Sus scrofa RAP2C, RAP2C, member of RAS oncogene family

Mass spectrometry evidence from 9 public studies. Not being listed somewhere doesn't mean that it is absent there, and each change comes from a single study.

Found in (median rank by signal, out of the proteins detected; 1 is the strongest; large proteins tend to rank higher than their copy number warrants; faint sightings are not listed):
- right atrium | rank 860 of 5200 (1 study)
- left ventricle | rank 850 of 5000 (1 study)
- left atrium | rank 900 of 5200 (1 study)
- lung | rank 1000 of 6100 (1 study)
- right ventricle | rank 990 of 5000 (1 study)
- longissimus dorsi muscle | rank 1400 of 5100 (1 study)
- liver | rank 2000 of 5600 (1 study)
- pancreas | rank 2400 of 6900 (1 study)
- distal colon | rank 1900 of 3200 (1 study)
- ileum | rank 1900 of 3300 (1 study)
- proximal colon | rank 2000 of 3500 (1 study)
- jejunum | rank 2000 of 3500 (1 study)
- heart left ventricle | rank 2400 of 3500 (1 study)
- pancreatic ductal organoids | rank 4500 of 8300 (1 study)
- anterior pituitary cells | rank 4000 of 6400 (1 study)